mnb, Serine/threonine-protein kinase minibrain, Drosophila melanogaster

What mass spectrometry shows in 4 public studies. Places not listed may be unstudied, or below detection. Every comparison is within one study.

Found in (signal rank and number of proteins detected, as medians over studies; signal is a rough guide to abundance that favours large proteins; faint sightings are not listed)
- prepupa | rank 2500 of 6900 (1 study)
- head | rank 3200 of 5800 (2 studies, 2900 to 3500)

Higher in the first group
- Drosophila S2R+ cells; Fl(2)d knockdown vs lacZ control knockdown: 1.9× (n=4)